## HCN1 – Potassium/sodium hyperpolarization-activated cyclic nucleotide-gated channel 1 in Homo sapiens

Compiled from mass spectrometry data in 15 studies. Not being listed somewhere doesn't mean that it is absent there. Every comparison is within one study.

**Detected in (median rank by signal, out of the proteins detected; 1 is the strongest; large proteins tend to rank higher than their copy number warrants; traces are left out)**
prefrontal cortex — rank 1700 of 8500 (1 study)
temporal cortex — rank 2100 of 5300 (1 study)
cerebral cortex — rank 2700 of 5600 (3 studies, 2000 to 3000)
CA1 region of hippocampus — rank 3100 of 5300 (1 study)
hippocampus — rank 3000 of 4700 (2 studies, 2500 to 3500)
entorhinal cortex — rank 3200 of 4800 (1 study)
iPSC-derived neurons — rank 4000 of 6600 (1 study)
white matter — rank 4300 of 6900 (1 study)
TT cells — rank 5100 of 8100 (1 study)
COR-L24 cells — rank 5200 of 8500 (1 study)

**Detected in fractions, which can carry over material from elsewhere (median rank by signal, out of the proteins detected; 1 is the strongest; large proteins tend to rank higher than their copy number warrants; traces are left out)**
prefrontal cortex, extracellular vesicles — rank 160 of 820 (1 study)
brain white matter, myelin — rank 1100 of 4600 (1 study)
cerebral cortex, synaptoneurosomes — rank 1400 of 5400 (1 study)

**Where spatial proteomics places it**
plasma membrane — iNeurons

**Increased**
day 60 vs day 5 of maturation, wild type — human iPSC-derived cardiomyocytes — 7.9x (n=3)
day 60 vs day 5 of maturation, cTnC D65A mutant — human iPSC-derived cardiomyocytes — quantified only in D65A day 60 flat (n=3)

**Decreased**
early-onset Alzheimer's disease vs age-matched cognitively unimpaired younger controls — post-mortem middle temporal lobe grey matter from human donors — 1.6x (n=11)

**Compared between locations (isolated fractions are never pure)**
isolated cerebral vessels vs bulk cortical tissue — cortical brain tissue of healthy adult humans — 7.9x lower (n=4)